Liver proteome of LDL receptor-deficient mice fed a Western-type diet [1-423 of 3814]

Mice lacking the LDL receptor cannot efficiently clear LDL from the blood, so they develop high plasma cholesterol and atherosclerosis, especially on a fat- and cholesterol-rich Western-type diet. Whole livers were taken from such mice after 12 weeks on this diet. They serve as the reference group in a study of how OPA1, an inner mitochondrial membrane protein that drives mitochondrial fusion, affects lipoprotein metabolism and atherosclerosis.

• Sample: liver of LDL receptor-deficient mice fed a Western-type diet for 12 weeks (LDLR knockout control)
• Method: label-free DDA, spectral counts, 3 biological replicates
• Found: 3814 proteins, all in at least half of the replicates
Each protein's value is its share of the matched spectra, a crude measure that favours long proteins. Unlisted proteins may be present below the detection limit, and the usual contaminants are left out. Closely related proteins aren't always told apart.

Cps1: 1.4%; Bhmt: 0.56%; Alb: 0.52%; Fasn: 0.43%; Acaa2: 0.41%; Aldob: 0.36%; Myh9: 0.35%; Actb: 0.35%; Eef1a1: 0.34%; Hmgcs2: 0.33%; Scp2: 0.32%; Atp5f1b: 0.32%; Sardh: 0.32%; Mug1: 0.31%; C3: 0.31%; Glud1: 0.31%; Gapdh: 0.31%; Pc: 0.3%; Hspd1: 0.3%; Pzp: 0.29%; Aldh1l1: 0.28%; Atp5f1a: 0.28%; Cltc: 0.27%; Cat: 0.26%; Fn1: 0.26%; Hadha: 0.25%; Ass1: 0.25%; Sptan1: 0.25%; Gc: 0.24%; Eef2: 0.24%.
Hsp90b1: 0.24%; Dmgdh: 0.24%; Acox1: 0.24%; Tln1: 0.23%; Tf: 0.23%; Apob: 0.22%; Ephx2: 0.22%; Hspa5: 0.21%; Selenbp2: 0.21%; Adh1: 0.21%; Hsp90ab1: 0.2%; Ehhadh: 0.2%; Vcp: 0.2%; Acsl1: 0.2%; Hspa9: 0.2%; Ca3: 0.2%; Fabp1: 0.2%; Glul: 0.19%; Acaa1b: 0.19%; Arg1: 0.19%; Aldh2: 0.19%; Eno1: 0.19%; Hspg2: 0.19%; P4hb: 0.19%; Aldh1a1: 0.19%; Gstp1: 0.19%; Plec: 0.19%; Hbb-b1: 0.19%; Hspa8: 0.18%; Pygl: 0.18%.
Sptbn1: 0.18%; Aass: 0.18%; Aldh6a1: 0.18%; Pgk1: 0.18%; Krt8: 0.18%; Uox: 0.18%; Lrpprc: 0.18%; Mup2: 0.17%; Got2: 0.17%; Ldha: 0.17%; Ogdh: 0.17%; Sdha: 0.17%; Sord: 0.17%; Ahcy: 0.17%; Fbp1: 0.17%; Dync1h1: 0.16%; Tkt: 0.16%; Acat1: 0.16%; Actn4: 0.16%; Flna: 0.16%; Rgn: 0.16%; Iqgap2: 0.15%; Hgd: 0.15%; Me1: 0.15%; Calr: 0.15%; Mthfd1: 0.15%; Flnb: 0.15%; Fgb: 0.15%; Aco2: 0.15%; Lrp1: 0.15%.
Akr1c6: 0.15%; Rrbp1: 0.15%; Snd1: 0.14%; Aldh4a1: 0.14%; Plg: 0.14%; Idh1: 0.14%; Gstm1: 0.14%; Fah: 0.14%; Acly: 0.14%; Ces1d: 0.14%; Hsd17b4: 0.14%; Krt18: 0.14%; Hba: 0.14%; Aldh7a1: 0.14%; Cfh: 0.14%; Acadvl: 0.14%; Vwa8: 0.13%; Acsm1: 0.13%; Abat: 0.13%; Cp: 0.13%; Slc25a5: 0.13%; Tkfc: 0.13%; Asl: 0.13%; Prdx1: 0.13%; Hdlbp: 0.13%; Pdia3: 0.13%; Etfb: 0.13%; Hpx: 0.13%; Hsp90aa1: 0.13%; Aco1: 0.13%.
Pdia4: 0.13%; Otc: 0.13%; Immt: 0.13%; Hyou1: 0.12%; Gsta3: 0.12%; Uqcrc1: 0.12%; Cyp2e1: 0.12%; Fgg: 0.12%; Ndufs1: 0.12%; Ces3a: 0.12%; Mttp: 0.12%; C4b: 0.12%; Apoe: 0.12%; Slc27a2: 0.12%; Slc25a13: 0.12%; Mgst1: 0.12%; Pgm1: 0.12%; Hadh: 0.12%; Atp1a1: 0.11%; Prdx6: 0.11%; Fga: 0.11%; Tubb4b: 0.11%; Por: 0.11%; Gpd1: 0.11%; Hpd: 0.11%; Cpt2: 0.11%; Apoa1: 0.11%; Fmo5: 0.11%; Ppia: 0.11%; Uba1: 0.11%.
Aldh9a1: 0.11%; Gpd2: 0.11%; Mdh2: 0.11%; Etfa: 0.11%; Glyat: 0.11%; Sdhb: 0.11%; Ganab: 0.11%; Pklr: 0.11%; Ces1f: 0.11%; Gstz1: 0.1%; Lap3: 0.1%; Cyp2f2: 0.1%; Tgm2: 0.1%; Ftcd: 0.1%; Hadhb: 0.1%; Pah: 0.1%; Acadl: 0.1%; Gnmt: 0.1%; Gdi2: 0.1%; Abcd3: 0.1%; Anxa6: 0.1%; Acads: 0.1%; Copa: 0.1%; F2: 0.099%; Tuba1b: 0.099%; Gpi: 0.098%; Pcca: 0.097%; Oat: 0.097%; Hacl1: 0.097%; Pck1: 0.097%.
Eif4a1: 0.096%; Acadm: 0.096%; Acsf2: 0.096%; Adk: 0.096%; Pccb: 0.096%; Mat1a: 0.095%; Adh5: 0.095%; Vim: 0.094%; Slc27a5: 0.094%; Rdx: 0.094%; Bdh1: 0.093%; Crot: 0.093%; Aox3: 0.093%; Shmt2: 0.093%; Mtarc2: 0.092%; Etfdh: 0.092%; Mdh1: 0.092%; Vcl: 0.092%; Gldc: 0.092%; Aldh3a2: 0.091%; Lonp1: 0.091%; Map1a: 0.089%; Aldh8a1: 0.089%; Ephx1: 0.089%; Eef1g: 0.089%; Eprs1: 0.089%; Serpina3k: 0.088%; Hnrnpa2b1: 0.088%; Ldhd: 0.088%; Uroc1: 0.087%.
Aldh1b1: 0.087%; Padi6: 0.087%; Agxt2: 0.087%; Suclg2: 0.086%; Ugt1a1: 0.086%; Cyb5r3: 0.086%; Cfb: 0.086%; Rnh1: 0.086%; Rpl4: 0.085%; Fh: 0.085%; Decr1: 0.084%; Trap1: 0.084%; Idh2: 0.084%; Ak2: 0.084%; Lcp1: 0.084%; Cs: 0.084%; Kng1: 0.084%; Haao: 0.083%; Gcdh: 0.083%; Acad11: 0.083%; Ndufv1: 0.083%; Calm1/Calm2/Calm3: 0.083%; Rack1: 0.083%; Cyp2c29: 0.083%; Aifm1: 0.082%; Mccc2: 0.082%; Mccc1: 0.081%; Serpina1a: 0.081%; Apoa4: 0.081%; Cyp2d10: 0.081%.
Cyp2d26: 0.08%; Acox2: 0.08%; Dlat: 0.079%; Ppp2r1a: 0.079%; Anxa5: 0.079%; Mvp: 0.078%; Tufm: 0.078%; Cyp27a1: 0.078%; Nudt7: 0.078%; Sec31a: 0.078%; Ywhaz: 0.078%; Hibadh: 0.078%; Ugdh: 0.078%; Pebp1: 0.077%; Hnrnpu: 0.077%; Aars1: 0.077%; Cyp2d9: 0.077%; Sec14l2: 0.077%; Akr1a1: 0.077%; Iars2: 0.077%; Pdha1: 0.077%; Gbe1: 0.076%; Gulo: 0.076%; Psap: 0.075%; Hibch: 0.075%; Rps3a: 0.075%; Acat2: 0.075%; Serpinc1: 0.075%; Slc25a20: 0.074%; Inmt: 0.074%.
Canx: 0.074%; Tubb5: 0.073%; Park7: 0.073%; Pkm: 0.073%; Rps3: 0.073%; Sec23a: 0.073%; Lmna: 0.073%; Ugt2b17: 0.073%; Fkbp4: 0.073%; Ctsb: 0.073%; Uqcrc2: 0.072%; Ivd: 0.072%; Egfr: 0.072%; Pa2g4: 0.072%; Hsd17b10: 0.071%; Tpi1: 0.071%; Nipsnap1: 0.071%; Tars1: 0.071%; Comt: 0.071%; Prodh: 0.071%; Esd: 0.071%; Vdac1: 0.07%; Bsn: 0.07%; Rpsa: 0.07%; Cryz: 0.07%; Ugp2: 0.07%; Txn: 0.07%; Cct8: 0.069%; Rdh7: 0.069%; Cyp1a2: 0.069%.
Dbt: 0.069%; Atp2a2: 0.069%; Qdpr: 0.069%; Cyp4a12a: 0.069%; Macf1: 0.069%; Slc25a12: 0.069%; Eif4g1: 0.068%; Cyp2c50: 0.068%; Cyp3a11: 0.068%; Cct4: 0.068%; Slc25a3: 0.068%; Pgam1: 0.068%; Ester hydrolase C11orf54 homolog (Q91V76): 0.068%; Tst: 0.067%; Hspa4: 0.067%; Afm: 0.067%; Myh11: 0.067%; Maob: 0.067%; Opa1: 0.067%; Pabpc1: 0.067%; Nme2: 0.067%; Got1: 0.067%; Rida: 0.067%; Vars1: 0.067%; Cpox: 0.066%; Letm1: 0.066%; Psmd2: 0.066%; Mmut: 0.065%; Sucla2: 0.065%; Cluh: 0.065%.
Cand1: 0.065%; Rpn1: 0.065%; Cyp2a12: 0.065%; C5: 0.065%; Hp: 0.065%; Ak3: 0.064%; Aadat: 0.064%; Copb2: 0.064%; Cct2: 0.064%; Ctsd: 0.064%; Ppa1: 0.064%; Tomm70: 0.064%; Wdr1: 0.064%; Thbs1: 0.064%; Lrp2: 0.063%; Xdh: 0.063%; Fsip2: 0.063%; Nsf: 0.063%; Dbi: 0.063%; Pdhb: 0.063%; Gpx1: 0.063%; Cpt1a: 0.063%; Ddb1: 0.063%; Itih4: 0.063%; C8a: 0.063%; Phb1: 0.062%; Chdh: 0.062%; Nadk2: 0.062%; Gm4952: 0.062%; Hmgcl: 0.062%.
Rps4x: 0.061%; Atp5po: 0.061%; Bckdha: 0.061%; Acsl5: 0.061%; Eif5a: 0.061%; Atp5pd: 0.061%; Septin7: 0.061%; Pitrm1: 0.061%; Ap2a2: 0.061%; Aldh5a1: 0.061%; Gsn: 0.061%; Copg1: 0.061%; Pdia6: 0.061%; Dld: 0.061%; Dnmt1: 0.061%; Ndufa10: 0.061%; Inhca: 0.061%; Cct3: 0.061%; Gk: 0.061%; Hnrnpk: 0.061%; Hnrnpl: 0.061%; Glo1: 0.061%; Hnrnpa3: 0.061%; Acsm5: 0.061%; Pecr: 0.061%; Ywhae: 0.06%; Gpt: 0.06%; Gstk1: 0.06%; Dhrs4: 0.06%; Apoh: 0.06%.
Echs1: 0.06%; Grn: 0.059%; Copb1: 0.059%; Phb2: 0.059%; Rps27a: 0.059%; H6pd: 0.059%; Ndrg2: 0.059%; Eif3a: 0.059%; Psmd1: 0.059%; Ncl: 0.059%; Grhpr: 0.059%; Usp9x: 0.059%; Fmo1: 0.058%; Pnp: 0.058%; Rplp0: 0.058%; H2bc7/H2bc3/Hist1h2bp: 0.057%, detected in 2 of 3; Rpl5: 0.057%; Cyc1: 0.057%; Ces1c: 0.057%; Hal: 0.057%; Ces2c: 0.057%; Uggt1: 0.057%; Pfn1: 0.057%; Prdx2: 0.057%; Akr7a2: 0.057%; Cth: 0.057%; Ces2a: 0.057%; Dpysl2: 0.056%; Prdx5: 0.056%; Hspe1: 0.056%.
Bphl: 0.056%; Cubn: 0.056%; Hk1: 0.056%.

Carbamoyl-phosphate synthase 1 leads the list, and the urea-cycle enzymes argininosuccinate synthase and arginase-1 are also prominent. So are enzymes of choline and betaine breakdown (Bhmt, Sardh, Dmgdh) and of fatty acid oxidation in mitochondria and peroxisomes (Acaa2, Hadha, Acox1, Ehhadh). Plasma proteins made by hepatocytes, such as albumin, complement C3, murinoglobulin-1 and apolipoprotein B-100, are abundant; because the measure is spectral counts, large proteins tend to rank higher than their molar amounts would justify.